Title: At1g18070 (T10F20.8 protein) in Arabidopsis thaliana

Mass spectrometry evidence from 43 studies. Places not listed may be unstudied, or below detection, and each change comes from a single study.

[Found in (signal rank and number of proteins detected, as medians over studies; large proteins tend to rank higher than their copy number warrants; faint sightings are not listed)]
* dry seed — #450 of 2800 (1 study)
* mature pollen — #620 of 3700 (1 study)
* leaf epidermis (Arabidopsis thaliana with Fusarium graminearum) — #620 of 3600 (1 study)
* leaf epidermis — #640 of 3700 (1 study)
* seed — #800 of 4600 (2 studies, 720 to 880)
* root — #970 of 6600 (3 studies, 480 to 1000)
* whole plant — #890 of 4600 (5 studies, 720 to 5800)
* shoot — #970 of 5000 (2 studies, 500 to 1400)
* seedling — #940 of 3800 (13 studies, middle half 790 to 1400)
* rosette — #720 of 2000 (2 studies, 450 to 990)
* leaf — #890 of 2700 (10 studies, middle half 740 to 1100)
* seedling (Arabidopsis thaliana with Actinacidiphila bryophytorum) — #1400 of 2400 (1 study)
* seedling (Arabidopsis thaliana with Actinacidiphila cocklensis) — #1500 of 2400 (1 study)

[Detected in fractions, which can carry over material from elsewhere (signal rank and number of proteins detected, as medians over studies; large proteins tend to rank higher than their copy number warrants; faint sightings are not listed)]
* leaf, membranes — #180 of 1500 (1 study)
* seed, monosomes — #1200 of 6300 (1 study)
* seed, polysomes — #1200 of 5300 (1 study)
* cell suspension culture, soluble fraction — #1300 of 6000 (1 study)

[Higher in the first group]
* iron deficiency vs control — rosette leaves of hydroponically grown Arabidopsis thaliana Col-0 plants — 1.7× (n=4)
* simultaneous copper and iron deficiency vs control — rosette leaves of hydroponically grown Arabidopsis thaliana Col-0 plants — 1.7× (n=4)
* Cvi-0 vs Col-0, imbibed seeds, polysomal fraction — seeds of Arabidopsis thaliana accession Cvi-0 vs seeds of Arabidopsis thaliana accession Col-0 — 2.4× (n=3)
* 150 mM NaCl for 2 days vs untreated, in Col-0 — seedlings of Arabidopsis thaliana Col-0 — 1.9× (n=3)
* var1-1 mutant vs wild type, under cold stress at 12 °C — whole Arabidopsis thaliana plants — 2.4× (n=3)

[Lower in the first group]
* carbon starvation vs control with carbon — Arabidopsis thaliana Col-0 plants — 1.7× (n=4)

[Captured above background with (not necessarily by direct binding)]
* BIN2-YFP-TurboID vs YFP-YFP-TurboID proximity labeling — transgenic Arabidopsis thaliana seedlings expressing TurboID fusions, grown 16 days on 14N or 15N medium — 4× (n=2)
* PNET1-TurboID pull-down vs wild type — streptavidin pull-downs of biotinylated proteins from 4-day-old Arabidopsis thaliana seedlings — 9.8× (n=2)